## Gallus gallus Collagen triple helix repeat containing 1 (A0A1D5P1A5)

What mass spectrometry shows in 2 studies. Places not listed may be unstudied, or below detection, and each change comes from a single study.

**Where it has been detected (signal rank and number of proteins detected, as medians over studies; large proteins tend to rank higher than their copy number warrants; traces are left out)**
• chondrogenic micromass culture | #1600 of 5900 (1 study)

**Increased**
• chondrogenic micromass cultures from chicken embryonic limb bud chondroprogenitor cells; day 6 vs day 1 of chondrogenic culture: 4.6x (n=3)

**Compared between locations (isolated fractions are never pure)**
• Gallus gallus embryo cells; migrasomes (collagen) vs cell body: 3.5x higher (n=3)
• Gallus gallus embryo cells; migrasomes (trypsin) vs cell body: 3.2x higher (n=2)